== Zea mays Glycine cleavage system H protein (ZEAMMB73_Zm00001d023699) ==

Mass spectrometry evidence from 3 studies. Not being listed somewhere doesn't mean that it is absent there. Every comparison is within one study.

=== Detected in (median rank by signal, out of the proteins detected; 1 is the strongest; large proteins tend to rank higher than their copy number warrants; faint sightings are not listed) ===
  leaf (Zea mays with Bipolaris maydis) [#180 of 680 (1 study)]
  leaf [#640 of 1700 (1 study)]

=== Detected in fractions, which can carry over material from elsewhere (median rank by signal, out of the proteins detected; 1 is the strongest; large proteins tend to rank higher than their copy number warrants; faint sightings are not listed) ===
  leaf, depleted of abundant proteins [#180 of 2100 (1 study)]

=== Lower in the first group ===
  RuBisCO-depleted leaf extracts of maize inbred B73; drought (10 days) vs well-watered, in inbred B73: 1.8× (n=3)